# DYNC1LI2, Dynein light intermediate chain in Macaca mulatta [A0A1D5RCQ6]

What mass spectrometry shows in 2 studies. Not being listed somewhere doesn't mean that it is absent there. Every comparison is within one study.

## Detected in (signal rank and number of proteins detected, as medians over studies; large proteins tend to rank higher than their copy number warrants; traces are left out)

- primary visual cortex | rank 270 of 1200 (1 study)
- entorhinal cortex | rank 400 of 1300 (1 study)
- hippocampus | rank 890 of 5800 (1 study)
- supramarginal gyrus | rank 1100 of 6200 (1 study)
- pituitary gland | rank 1300 of 7200 (1 study)
- dorsolateral prefrontal cortex | rank 510 of 1100 (1 study)
- superior temporal gyrus | rank 1200 of 6000 (1 study)
- adrenal gland | rank 1400 of 7100 (1 study)
- frontal pole | rank 1300 of 6000 (1 study)
- cecum | rank 1400 of 6500 (1 study)
- hypothalamus | rank 1400 of 6100 (1 study)
- pancreas | rank 1500 of 5300 (1 study)
- thyroid gland | rank 1600 of 5000 (1 study)
- aortic arch | rank 1600 of 4800 (1 study)
- uterus | rank 1600 of 4800 (1 study)
- lung | rank 1900 of 6200 (1 study)
- fallopian tube | rank 2000 of 6400 (1 study)
- ileocecum | rank 1900 of 5300 (1 study)
- carotid artery | rank 1800 of 4500 (1 study)
- spleen | rank 2100 of 6400 (1 study)
- femoral artery | rank 1600 of 3500 (1 study)
- femoral vein | rank 1600 of 3300 (1 study)
- skin of back | rank 2000 of 5300 (1 study)
- duodenum | rank 2200 of 5900 (1 study)
- stomach | rank 2500 of 6600 (1 study)
- thymus | rank 2700 of 6800 (1 study)
- liver | rank 2400 of 4900 (1 study)
- ovary | rank 2300 of 4400 (1 study)
- facial skin | rank 2000 of 3400 (1 study)
- kidney | rank 3000 of 5900 (1 study)